# MAT2B (Methionine adenosyltransferase 2 subunit beta), Gallus gallus

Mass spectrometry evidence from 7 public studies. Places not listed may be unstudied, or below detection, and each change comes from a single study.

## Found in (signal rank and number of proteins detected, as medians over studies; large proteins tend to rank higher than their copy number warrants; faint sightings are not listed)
brain | no. 1700 of 6300 (1 study)
bursa of Fabricius (Gallus gallus with Reticuloendotheliosis virus) | no. 1700 of 5600 (1 study)
DT40 cells | no. 2400 of 5100 (2 studies, 2100 to 2600)
chondrogenic micromass culture | no. 2800 of 5900 (1 study)
liver | no. 3200 of 5300 (1 study)

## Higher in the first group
chondrogenic micromass cultures from chicken embryonic limb bud chondroprogenitor cells; day 15 vs day 1 of chondrogenic culture: 1.7-fold (n=3)
chondrogenic micromass cultures from chicken embryonic limb bud chondroprogenitor cells; day 6 vs day 1 of chondrogenic culture: 2.3-fold (n=3)

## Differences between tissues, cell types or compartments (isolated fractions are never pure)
Gallus gallus embryo cells; migrasomes (collagen) vs cell body: 1.8-fold lower (n=3)
Gallus gallus embryo cells; migrasomes (trypsin) vs cell body: 2-fold lower (n=2)